Title: Effect of dietary alkylglycerols on ventricular lipids in female mice with dilated cardiomyopathy

Female mice with a cardiac-specific transgene causing dilated cardiomyopathy ate chow with or without 1.5% alkylglycerols from 10 to 26 weeks of age. Alkylglycerols are glycerol molecules with a fatty alcohol ether-linked at sn-1. They enter ether lipid synthesis after its peroxisomal steps and can be converted into plasmalogens. Ventricles were analysed by targeted lipidomics.

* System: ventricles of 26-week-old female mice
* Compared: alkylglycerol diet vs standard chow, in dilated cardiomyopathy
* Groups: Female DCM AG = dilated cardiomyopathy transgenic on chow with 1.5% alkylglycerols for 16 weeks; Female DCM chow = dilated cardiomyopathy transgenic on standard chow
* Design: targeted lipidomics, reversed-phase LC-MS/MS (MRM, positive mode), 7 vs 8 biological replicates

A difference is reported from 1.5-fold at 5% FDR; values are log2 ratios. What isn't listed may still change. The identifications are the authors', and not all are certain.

Of 510 compounds tested, 90 were higher and 37 lower in “Female DCM AG” than in “Female DCM chow”.

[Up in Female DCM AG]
TG O-54:2: +5.6; TG O-50:2: +5.5; TG O-54:4: +5.2; PE O-16:0/18:2: +5.0; TG O-52:1: +4.9; TG O-54:3: +4.8; PE O-16:0/20:3: +4.3; LPC O-18:0: +4.0; PC O-34:2: +4.0; TG O-50:1: +3.9; PC O-40:5: +3.9; TG O-52:2: +3.9; LPC O-16:0: +3.9; PC O-18:0/18:2: +3.5; PE O-18:0/20:4: +3.4; PC O-16:0/16:0: +3.3; PC O-16:0/20:3: +3.3; PE O-18:1/18:2: +3.2; PC O-32:2: +3.0; PC O-18:1/18:2: +2.9.
DE 20:5: +2.9; PC O-18:0/20:4: +2.8; PE P-16:0/18:3: +2.8; LPC O-18:1: +2.8; PC O-32:1: +2.7; TG O-52:0: +2.7; PE O-16:0/20:4: +2.6; PE O-18:0/22:5: +2.5; PE O-18:0/22:6: +2.5; PE O-16:0/22:4: +2.4; SM 37:2;O2: +2.4; PC O-18:1/18:1: +2.4; PC O-18:0/22:6: +2.3; PC O-18:0/18:1: +2.3; PE O-34:1: +2.2; PC O-16:0/20:4: +2.1; PE O-38:5: +2.0; PC O-34:1: +2.0; PC O-38:5: +1.9; PE O-16:0/22:6: +1.9.
PC P-18:0/22:5: +1.8; PE P-18:0/18:3: +1.8; Hex3Cer 18:1;O2/22:0: +1.8; PC 35:5: +1.7; PE O-36:5: +1.7; PE P-16:0/18:1: +1.6; LPC O-20:0: +1.5; PE P-16:0/18:2: +1.5; PE P-18:0/18:1: +1.5; PE P-18:0/18:2: +1.5; PC O-36:5: +1.5; LPC O-22:1: +1.4; PC P-18:0/20:4: +1.4; PC O-34:4: +1.4; PE P-18:0/20:4: +1.3; PC O-40:7: +1.3; PC O-42:6: +1.2; PC O-16:0/22:6: +1.2; PC P-36:3: +1.2; PE O-18:1/22:6: +1.1.
PC P-16:0/20:4: +1.1; PC O-16:0/18:0: +1.0; LPE P-18:0: +1.0; PE P-18:0/20:3: +1.0; PC P-16:0/16:1: +0.9; Cer 18:0;O2/16:0: +0.9; PE P-18:1/18:1: +0.9; LPE 18:2: +0.9; LPE 18:1: +0.9; PE P-18:0/22:6: +0.9; LPE 20:4: +0.8; PC O-44:6: +0.8; PE P-18:1/20:4: +0.8; PE P-16:0/20:4: +0.8; LPC P-18:0: +0.7; TG 51:0: +0.7; PE 16:1_20:4: +0.7; PI 18:0_18:1: +0.7; LPE P-16:0: +0.7; FA 18:0: +0.7.
LPC 20:3: +0.7; PC P-18:0/22:6: +0.7; SM 18:0;O2/16:0: +0.6; LPC P-16:0: +0.6; PE P-16:0/20:3: +0.6; SM 18:2;O2/17:0: +0.6; PE P-18:0/22:4: +0.6; LPC 20:4: +0.6; Cer 18:0;O2/24:0: +0.6; PE P-18:0/22:5: +0.6.

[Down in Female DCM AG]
TG 54:4: -1.9; Hex3Cer 18:1;O2/24:0: -1.9; TG 54:5: -1.9; PE P-20:0/18:1: -1.6; TG 54:3: -1.6; TG 56:8: -1.5; TG 52:3: -1.5; TG 58:9: -1.5; TG 56:7: -1.4; TG 52:2: -1.3; TG 54:6: -1.3; TG 58:8: -1.2; TG 53:2: -1.2; TG 52:4: -1.2; TG 54:2: -1.2; DG 18:2_18:2: -1.2; TG 56:6: -1.2.
TG 52:1: -1.1; DG 18:1_18:2: -1.1; PE P-20:0/20:4: -1.0; PE P-20:0/22:6: -1.0; CE 18:2: -1.0; DG 18:1_18:1: -0.9; PC O-42:8: -0.9; PE P-17:0/22:6: -0.9; CE 20:3: -0.8; PE P-20:0/18:2: -0.8; PC 42:5: -0.8; DG 16:0_18:1: -0.7; CE 20:4: -0.7; PC 18:0_22:5: -0.7; PE 16:0_16:0: -0.6; Cer 17:1;O2/22:0: -0.6; PC 44:5: -0.6.
DG 16:0_18:2: -0.6; PC 33:0: -0.6; PC 18:0_22:6: -0.6.

Nearly all the largest increases are in ether-linked (alkyl) lipids, including alkyl triglycerides such as TG O-54:2, alkyl phosphatidylethanolamines such as PE O-16:0/18:2, and lyso species LPC O-16:0 and LPC O-18:0. Their 16:0, 18:0 and 18:1 ether chains match the fatty alcohols carried by dietary alkylglycerols. Conventional triglycerides and diacylglycerols are lower, as are several plasmalogens with a 20:0 ether chain, such as PE P-20:0/18:1.